# Protein content of activated mouse CD8+ T cells (1 to 236 of 1419)

CD8+ T cells from mice were activated in vitro, lysed and analysed by gel separation, in-gel tryptic digestion and mass spectrometry. Activated cytotoxic T cells switch their metabolism towards glycolysis and produce cytolytic granule proteins. The study examines neddylation, in which the ubiquitin-like protein NEDD8 is attached to substrates through an NAE1-dependent activating enzyme, and its role in these cells.

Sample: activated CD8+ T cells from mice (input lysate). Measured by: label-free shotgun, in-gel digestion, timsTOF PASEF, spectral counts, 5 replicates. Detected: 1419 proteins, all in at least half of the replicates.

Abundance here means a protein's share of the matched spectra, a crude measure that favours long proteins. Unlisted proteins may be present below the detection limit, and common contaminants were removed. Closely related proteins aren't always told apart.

| rank | symbol | description | abundance (ppm) | detected in |
| --- | --- | --- | --- | --- |
| 1 | Eno1 | Alpha-enolase | 14000 | 5/5 |
| 2 | Hspa8 | Heat shock cognate 71 kDa protein | 14000 | 5/5 |
| 3 | Pkm | Pyruvate kinase PKM | 13000 | 5/5 |
| 4 | Hspd1 | 60 kDa heat shock protein, mitochondrial | 11000 | 5/5 |
| 5 | Hsp90ab1 | Heat shock protein HSP 90-beta | 10000 | 5/5 |
| 6 | Pgk1 | Phosphoglycerate kinase 1 | 9500 | 5/5 |
| 7 | Hspa5 | Endoplasmic reticulum chaperone BiP | 8600 | 5/5 |
| 8 | Gapdh | Glyceraldehyde-3-phosphate dehydrogenase | 8600 | 5/5 |
| 9 | Aldoa | Fructose-bisphosphate aldolase A | 8500 | 5/5 |
| 10 | Hspa9 | Stress-70 protein, mitochondrial | 8400 | 5/5 |
| 11 | Eef2 | Elongation factor 2 | 8300 | 5/5 |
| 12 | Tubb5 | Tubulin beta-5 chain | 7500 | 5/5 |
| 13 | Pdia3 | Protein disulfide-isomerase A3 | 6900 | 5/5 |
| 14 | Tkt | Transketolase | 6700 | 5/5 |
| 15 | Atp5f1a | ATP synthase F(1) complex subunit alpha, mitochondrial | 6500 | 5/5 |
| 16 | Ncl | Nucleolin | 6200 | 5/5 |
| 17 | Hsp90b1 | Endoplasmin | 5700 | 5/5 |
| 18 | Lcp1 | Plastin-2 | 5700 | 5/5 |
| 19 | Anxa6 | Annexin A6 | 5600 | 5/5 |
| 20 | Eef1a1 | Elongation factor 1-alpha 1 | 5500 | 5/5 |
| 21 | Hsp90aa1 | Heat shock protein HSP 90-alpha | 5400 | 5/5 |
| 22 | Atp5f1b | ATP synthase F(1) complex catalytic subunit beta, mitochondrial | 5300 | 5/5 |
| 23 | Tuba1b | Tubulin alpha-1B chain | 5200 | 5/5 |
| 24 | Pabpc1 | Polyadenylate-binding protein 1 | 5100 | 5/5 |
| 25 | Shmt2 | Serine hydroxymethyltransferase, mitochondrial | 5100 | 5/5 |
| 26 | Vcp | Transitional endoplasmic reticulum ATPase | 5000 | 5/5 |
| 27 | Cct8 | T-complex protein 1 subunit theta | 4900 | 5/5 |
| 28 | Cct4 | T-complex protein 1 subunit delta | 4700 | 5/5 |
| 29 | Uba1 | Ubiquitin-like modifier-activating enzyme 1 | 4700 | 5/5 |
| 30 | Cct2 | T-complex protein 1 subunit beta | 4600 | 5/5 |
| 31 | Msn | Moesin | 4400 | 5/5 |
| 32 | Gzmb | Granzyme B(G,H) | 4400 | 5/5 |
| 33 | Ldha | L-lactate dehydrogenase A chain | 4200 | 5/5 |
| 34 | Gpi | Glucose-6-phosphate isomerase | 4000 | 5/5 |
| 35 | Cct3 | T-complex protein 1 subunit gamma | 4000 | 5/5 |
| 36 | Tcp1 | T-complex protein 1 subunit alpha | 4000 | 5/5 |
| 37 | P4hb | Protein disulfide-isomerase | 3900 | 5/5 |
| 38 | Cct7 | T-complex protein 1 subunit eta | 3900 | 5/5 |
| 39 | Cct5 | T-complex protein 1 subunit epsilon | 3900 | 5/5 |
| 40 | Eif4a1 | Eukaryotic initiation factor 4A-I | 3800 | 5/5 |
| 41 | Hspa4 | Heat shock 70 kDa protein 4 | 3700 | 5/5 |
| 42 | Rpl4 | Large ribosomal subunit protein uL4 | 3700 | 5/5 |
| 43 | Ddx5 | Probable ATP-dependent RNA helicase DDX5 | 3600 | 5/5 |
| 44 | Hnrnpm | Heterogeneous nuclear ribonucleoprotein M | 3500 | 5/5 |
| 45 | Phgdh | D-3-phosphoglycerate dehydrogenase | 3500 | 5/5 |
| 46 | Rpl7a | Large ribosomal subunit protein eL8 | 3400 | 5/5 |
| 47 | Pfkp | ATP-dependent 6-phosphofructokinase, platelet type | 3300 | 5/5 |
| 48 | Mdh2 | Malate dehydrogenase, mitochondrial | 3300 | 5/5 |
| 49 | Anxa2 | Annexin A2 | 3300 | 5/5 |
| 50 | Cct6a | T-complex protein 1 subunit zeta | 3300 | 5/5 |
| 51 | Npm1 | Nucleophosmin | 3200 | 5/5 |
| 52 | Ppia | Peptidyl-prolyl cis-trans isomerase A | 3200 | 5/5 |
| 53 | Eef1g | Elongation factor 1-gamma | 3200 | 5/5 |
| 54 | Rps9 | Small ribosomal subunit protein uS4 | 3100 | 5/5 |
| 55 | Atic | Bifunctional purine biosynthesis protein ATIC | 3100 | 5/5 |
| 56 | Rars1 | Arginine--tRNA ligase, cytoplasmic | 3000 | 5/5 |
| 57 | Stip1 | Stress-induced-phosphoprotein 1 | 3000 | 5/5 |
| 58 | Rps3a | Small ribosomal subunit protein eS1 | 3000 | 5/5 |
| 59 | Hnrnpu | Heterogeneous nuclear ribonucleoprotein U | 2900 | 5/5 |
| 60 | Prdx1 | Peroxiredoxin-1 | 2900 | 5/5 |
| 61 | Phb1 | Prohibitin 1 | 2800 | 5/5 |
| 62 | Rpl13 | Large ribosomal subunit protein eL13 | 2800 | 5/5 |
| 63 | Mthfd1 | C-1-tetrahydrofolate synthase, cytoplasmic | 2700 | 3/5 |
| 64 | Snd1 | Staphylococcal nuclease domain-containing protein 1 | 2600 | 3/5 |
| 65 | Rps3 | Small ribosomal subunit protein uS3 | 2600 | 5/5 |
| 66 | Pa2g4 | Proliferation-associated protein 2G4 | 2600 | 5/5 |
| 67 | Rps6 | Small ribosomal subunit protein eS6 | 2600 | 5/5 |
| 68 | Sars1 | Serine--tRNA ligase, cytoplasmic | 2600 | 5/5 |
| 69 | Kars1 | Lysine--tRNA ligase | 2600 | 5/5 |
| 70 | Tpi1 | Triosephosphate isomerase | 2500 | 5/5 |
| 71 | Rpl6 | Large ribosomal subunit protein eL6 | 2500 | 5/5 |
| 72 | Ptpn6 | Tyrosine-protein phosphatase non-receptor type 6 | 2500 | 5/5 |
| 73 | Gars1 | Glycine--tRNA ligase | 2400 | 5/5 |
| 74 | Lmnb1 | Lamin-B1 | 2400 | 5/5 |
| 75 | Khsrp | Far upstream element-binding protein 2 | 2300 | 4/5 |
| 76 | Gdi2 | Rab GDP dissociation inhibitor beta | 2300 | 5/5 |
| 77 | Aars1 | Alanine--tRNA ligase, cytoplasmic | 2300 | 3/5 |
| 78 | Rpl7 | Large ribosomal subunit protein uL30 | 2300 | 5/5 |
| 79 | Rps8 | Small ribosomal subunit protein eS8 | 2300 | 5/5 |
| 80 | Lonp1 | Lon protease homolog, mitochondrial | 2300 | 5/5 |
| 81 | Eif3a | Eukaryotic translation initiation factor 3 subunit A | 2200 | 3/5 |
| 82 | Acly | ATP-citrate synthase | 2200 | 3/5 |
| 83 | Eprs1 | Bifunctional glutamate/proline--tRNA ligase | 2200 | 3/5 |
| 84 | Hnrnpk | Heterogeneous nuclear ribonucleoprotein K | 2200 | 5/5 |
| 85 | Impdh2 | Inosine-5'-monophosphate dehydrogenase 2 | 2200 | 5/5 |
| 86 | Ywhaz | 14-3-3 protein zeta/delta | 2200 | 5/5 |
| 87 | Pcbp1 | Poly(rC)-binding protein 1 | 2100 | 5/5 |
| 88 | Rps4x | Small ribosomal subunit protein eS4 | 2100 | 5/5 |
| 89 | Gart | Trifunctional purine biosynthetic protein adenosine-3 | 2100 | 5/5 |
| 90 | Ruvbl2 | RuvB-like 2 | 2100 | 5/5 |
| 91 | Hk1 | Hexokinase-1 | 2100 | 4/5 |
| 92 | Myh9 | Myosin-9 | 2000 | 3/5 |
| 93 | Serbp1 | SERPINE1 mRNA-binding protein 1 | 2000 | 5/5 |
| 94 | Rpsa | Small ribosomal subunit protein uS2 | 2000 | 5/5 |
| 95 | Vars1 | Valine--tRNA ligase | 2000 | 4/5 |
| 96 | Coro1a | Coronin-1A | 2000 | 5/5 |
| 97 | Mybbp1a | Myb-binding protein 1A | 2000 | 3/5 |
| 98 | Ipo5 | Importin-5 | 1900 | 4/5 |
| 99 | Pfn1 | Profilin-1 | 1800 | 5/5 |
| 100 | Glud1 | Glutamate dehydrogenase 1, mitochondrial | 1800 | 5/5 |
| 101 | Mcm4 | DNA replication licensing factor MCM4 | 1800 | 4/5 |
| 102 | Fkbp4 | Peptidyl-prolyl cis-trans isomerase FKBP4 | 1800 | 5/5 |
| 103 | Psmc2 | 26S proteasome regulatory subunit 7 | 1800 | 5/5 |
| 104 | Pak2 | Serine/threonine-protein kinase PAK 2 | 1800 | 5/5 |
| 105 | Rps11 | Small ribosomal subunit protein uS17 | 1800 | 5/5 |
| 106 | Rpl29 | Large ribosomal subunit protein eL29 | 1800 | 5/5 |
| 107 | Aco2 | Aconitate hydratase, mitochondrial | 1800 | 5/5 |
| 108 | Rpl19 | Large ribosomal subunit protein eL19 | 1800 | 5/5 |
| 109 | Rpl10 | Large ribosomal subunit protein uL16 | 1800 | 5/5 |
| 110 | Rpl8 | Large ribosomal subunit protein uL2 | 1800 | 5/5 |
| 111 | Rps17 | Small ribosomal subunit protein eS17 | 1800 | 5/5 |
| 112 | Hsph1 | Heat shock protein 105 kDa | 1700 | 4/5 |
| 113 | Ybx1 | Y-box-binding protein 1 | 1700 | 5/5 |
| 114 | Actn4 | Alpha-actinin-4 | 1700 | 5/5 |
| 115 | Pdia6 | Protein disulfide-isomerase A6 | 1700 | 5/5 |
| 116 | Ddx3x | ATP-dependent RNA helicase DDX3X | 1700 | 5/5 |
| 117 | Rpl18 | Large ribosomal subunit protein eL18 | 1700 | 5/5 |
| 118 | Septin9 | Septin-9 | 1700 | 5/5 |
| 119 | Trim28 | Transcription intermediary factor 1-beta | 1700 | 5/5 |
| 120 | Tagln2 | Transgelin-2 | 1700 | 5/5 |
| 121 | Pgd | 6-phosphogluconate dehydrogenase, decarboxylating | 1700 | 5/5 |
| 122 | Mthfd1l | Monofunctional C1-tetrahydrofolate synthase, mitochondrial | 1700 | 3/5 |
| 123 | Stat1 | Signal transducer and activator of transcription 1 | 1700 | 4/5 |
| 124 | H4c1 | Histone H4 | 1700 | 5/5 |
| 125 | Atp1a1 | Sodium/potassium-transporting ATPase subunit alpha-1 | 1700 | 3/5 |
| 126 | Nsun2 | RNA cytosine C(5)-methyltransferase NSUN2 | 1700 | 4/5 |
| 127 | Rps16 | Small ribosomal subunit protein uS9 | 1700 | 5/5 |
| 128 | Cfl1 | Cofilin-1 | 1700 | 5/5 |
| 129 | Rpn1 | Dolichyl-diphosphooligosaccharide--protein glycosyltransferase subunit 1 | 1700 | 5/5 |
| 130 | Dpysl2 | Dihydropyrimidinase-related protein 2 | 1700 | 5/5 |
| 131 | Hk2 | Hexokinase-2 | 1600 | 3/5 |
| 132 | Ppp2r1a | Serine/threonine-protein phosphatase 2A 65 kDa regulatory subunit A alpha isoform | 1600 | 5/5 |
| 133 | Iqgap1 | Ras GTPase-activating-like protein IQGAP1 | 1600 | 3/5 |
| 134 | Farsb | Phenylalanine--tRNA ligase beta subunit | 1600 | 5/5 |
| 135 | Ssb | Lupus La protein homolog | 1600 | 5/5 |
| 136 | Pdcd6ip | Programmed cell death 6-interacting protein | 1600 | 3/5 |
| 137 | Cs | Citrate synthase, mitochondrial | 1600 | 5/5 |
| 138 | Tmpo | Lamina-associated polypeptide 2, isoforms beta/delta/epsilon/gamma | 1600 | 5/5 |
| 139 | Fubp1 | Far upstream element-binding protein 1 | 1600 | 5/5 |
| 140 | Actr3 | Actin-related protein 3 | 1600 | 5/5 |
| 141 | Lars1 | Leucine--tRNA ligase, cytoplasmic | 1600 | 3/5 |
| 142 | Phb2 | Prohibitin-2 | 1500 | 5/5 |
| 143 | Mcm2 | DNA replication licensing factor MCM2 | 1500 | 4/5 |
| 144 | Got2 | Aspartate aminotransferase, mitochondrial | 1500 | 5/5 |
| 145 | Trap1 | Heat shock protein 75 kDa, mitochondrial | 1500 | 4/5 |
| 146 | Yars1 | Tyrosine--tRNA ligase, cytoplasmic | 1500 | 5/5 |
| 147 | Pgam1 | Phosphoglycerate mutase 1 | 1500 | 5/5 |
| 148 | Hnrnpab | Heterogeneous nuclear ribonucleoprotein A/B | 1500 | 5/5 |
| 149 | Ganab | Neutral alpha-glucosidase AB | 1500 | 3/5 |
| 150 | Septin7 | Septin-7 | 1500 | 5/5 |
| 151 | Rpl3 | Large ribosomal subunit protein uL3 | 1500 | 5/5 |
| 152 | Arhgdia | Rho GDP-dissociation inhibitor 1 | 1500 | 5/5 |
| 153 | Kpnb1 | Importin subunit beta-1 | 1500 | 5/5 |
| 154 | Pcna | Proliferating cell nuclear antigen | 1500 | 5/5 |
| 155 | Mcm3 | DNA replication licensing factor MCM3 | 1500 | 4/5 |
| 156 | Sdha | Succinate dehydrogenase [ubiquinone] flavoprotein subunit, mitochondrial | 1500 | 4/5 |
| 157 | Rpl13a | Large ribosomal subunit protein uL13 | 1500 | 5/5 |
| 158 | Nme1 | Nucleoside diphosphate kinase A | 1500 | 5/5 |
| 159 | Galk1 | Galactokinase | 1500 | 5/5 |
| 160 | Eif3c | Eukaryotic translation initiation factor 3 subunit C | 1500 | 4/5 |
| 161 | Rpl10a | Large ribosomal subunit protein uL1 | 1500 | 5/5 |
| 162 | Atp5po | ATP synthase peripheral stalk subunit OSCP, mitochondrial | 1500 | 5/5 |
| 163 | Vim | Vimentin | 1500 | 5/5 |
| 164 | Psat1 | Phosphoserine aminotransferase | 1500 | 5/5 |
| 165 | Hars1 | Histidine--tRNA ligase, cytoplasmic | 1500 | 5/5 |
| 166 | Rps2 | Small ribosomal subunit protein uS5 | 1500 | 5/5 |
| 167 | Mcm7 | DNA replication licensing factor MCM7 | 1400 | 3/5 |
| 168 | Immt | MICOS complex subunit Mic60 | 1400 | 4/5 |
| 169 | Ruvbl1 | RuvB-like 1 | 1400 | 5/5 |
| 170 | Ezr | Ezrin | 1400 | 4/5 |
| 171 | Rpl24 | Large ribosomal subunit protein eL24 | 1400 | 5/5 |
| 172 | Lig1 | DNA ligase 1 | 1400 | 3/5 |
| 173 | Hnrnpf | Heterogeneous nuclear ribonucleoprotein F | 1400 | 5/5 |
| 174 | Stat3 | Signal transducer and activator of transcription 3 | 1400 | 3/5 |
| 175 | H3-5/H3c1/H3c2/… | Histone H3.3C | 1400 | 5/5 |
| 176 | Paics | Bifunctional phosphoribosylaminoimidazole carboxylase/phosphoribosylaminoimidazole succinocarboxamide synthetase | 1400 | 5/5 |
| 177 | Rps18 | Small ribosomal subunit protein uS13 | 1400 | 5/5 |
| 178 | Psmc1 | 26S proteasome regulatory subunit 4 | 1400 | 5/5 |
| 179 | H1-2 | Histone H1.2 | 1300 | 5/5 |
| 180 | Lrpprc | Leucine-rich PPR motif-containing protein, mitochondrial | 1300 | 3/5 |
| 181 | Ptbp1 | Polypyrimidine tract-binding protein 1 | 1300 | 5/5 |
| 182 | Syncrip | Heterogeneous nuclear ribonucleoprotein Q | 1300 | 5/5 |
| 183 | Slc25a5 | ADP/ATP translocase 2 | 1300 | 5/5 |
| 184 | Rps14 | Small ribosomal subunit protein uS11 | 1300 | 5/5 |
| 185 | Mars1 | Methionine--tRNA ligase, cytoplasmic | 1300 | 3/5 |
| 186 | G6pdx | Glucose-6-phosphate 1-dehydrogenase X | 1300 | 5/5 |
| 187 | Dhx15 | ATP-dependent RNA helicase DHX15 | 1300 | 3/5 |
| 188 | Ahcy | Adenosylhomocysteinase | 1300 | 5/5 |
| 189 | Rpl17 | Large ribosomal subunit protein uL22 | 1300 | 5/5 |
| 190 | Rpl11 | Large ribosomal subunit protein uL5 | 1300 | 5/5 |
| 191 | Taldo1 | Transaldolase | 1300 | 5/5 |
| 192 | Set | Protein SET | 1300 | 5/5 |
| 193 | Tubb4b | Tubulin beta-4B chain | 1300 | 5/5 |
| 194 | Gpd2 | Glycerol-3-phosphate dehydrogenase, mitochondrial | 1300 | 4/5 |
| 195 | Mcm6 | DNA replication licensing factor MCM6 | 1300 | 3/5 |
| 196 | Psmc4 | 26S proteasome regulatory subunit 6B | 1300 | 5/5 |
| 197 | Rplp0 | Large ribosomal subunit protein uL10 | 1300 | 5/5 |
| 198 | Oat | Ornithine aminotransferase, mitochondrial | 1300 | 5/5 |
| 199 | Tpm3 | Tropomyosin alpha-3 chain | 1300 | 5/5 |
| 200 | Itgb2 | Integrin beta-2 | 1300 | 4/5 |
| 201 | Esyt1 | Extended synaptotagmin-1 | 1200 | 3/5 |
| 202 | Gmps | GMP synthase [glutamine-hydrolyzing] | 1200 | 4/5 |
| 203 | G3bp1 | Ras GTPase-activating protein-binding protein 1 | 1200 | 5/5 |
| 204 | Psmc6 | 26S proteasome regulatory subunit 10B | 1200 | 5/5 |
| 205 | Rps7 | Small ribosomal subunit protein eS7 | 1200 | 5/5 |
| 206 | Abce1 | ATP-binding cassette sub-family E member 1 | 1200 | 5/5 |
| 207 | Eef1d | Elongation factor 1-delta | 1200 | 5/5 |
| 208 | Fh | Fumarate hydratase, mitochondrial | 1200 | 5/5 |
| 209 | Ptprc | Receptor-type tyrosine-protein phosphatase C | 1200 | 4/5 |
| 210 | Rpl14 | Large ribosomal subunit protein eL14 | 1200 | 5/5 |
| 211 | Pgm1 | Phosphoglucomutase-1 | 1200 | 5/5 |
| 212 | Dlat | Dihydrolipoyllysine-residue acetyltransferase component of pyruvate dehydrogenase complex, mitochondrial | 1200 | 4/5 |
| 213 | Dld | Dihydrolipoyl dehydrogenase, mitochondrial | 1200 | 5/5 |
| 214 | Actr2 | Actin-related protein 2 | 1200 | 5/5 |
| 215 | Cndp2 | Cytosolic non-specific dipeptidase | 1200 | 5/5 |
| 216 | Naa15 | N-alpha-acetyltransferase 15, NatA auxiliary subunit | 1200 | 3/5 |
| 217 | Psmc3 | 26S proteasome regulatory subunit 6A | 1200 | 5/5 |
| 218 | Rac2 | Ras-related C3 botulinum toxin substrate 2 | 1200 | 5/5 |
| 219 | Nfkb1 | Nuclear factor NF-kappa-B p105 subunit | 1100 | 5/5 |
| 220 | Stat5a | Signal transducer and activator of transcription 5A | 1100 | 3/5 |
| 221 | Asns | Asparagine synthetase [glutamine-hydrolyzing] | 1100 | 5/5 |
| 222 | Tufm | Elongation factor Tu, mitochondrial | 1100 | 5/5 |
| 223 | Clic1 | Chloride intracellular channel protein 1 | 1100 | 5/5 |
| 224 | Tcof1 | Treacle protein | 1100 | 3/5 |
| 225 | Nono | Non-POU domain-containing octamer-binding protein | 1100 | 5/5 |
| 226 | Fmnl1 | Formin-like protein 1 | 1100 | 3/5 |
| 227 | Rpl28 | Large ribosomal subunit protein eL28 | 1100 | 5/5 |
| 228 | Mat2a | S-adenosylmethionine synthase isoform type-2 | 1100 | 5/5 |
| 229 | Eif3l | Eukaryotic translation initiation factor 3 subunit L | 1100 | 5/5 |
| 230 | Ero1a | ERO1-like protein alpha | 1100 | 5/5 |
| 231 | Rack1 | Small ribosomal subunit protein RACK1 | 1100 | 5/5 |
| 232 | Ddx17 | Probable ATP-dependent RNA helicase DDX17 | 1100 | 5/5 |
| 233 | Gimap4 | GTPase IMAP family member 4 | 1100 | 5/5 |
| 234 | Atp6v1a | V-type proton ATPase catalytic subunit A | 1100 | 5/5 |
| 235 | Nsfl1c | NSFL1 cofactor p47 | 1100 | 5/5 |
| 236 | Ddx39a | ATP-dependent RNA helicase DDX39A | 1100 | 5/5 |

Glycolytic enzymes rank near the top alongside abundant chaperones, including alpha-enolase, pyruvate kinase, phosphoglycerate kinase, GAPDH, aldolase A and lactate dehydrogenase A, consistent with the glycolytic state of activated CD8+ T cells. Granzyme B and the leukocyte actin-bundling protein plastin-2 mark the cytotoxic lymphocyte identity of the material. CAND1, which binds unneddylated cullins, and the ubiquitin-activating enzyme UBA1 are also present. Values are each protein's share of all spectral counts in the sample, not absolute amounts.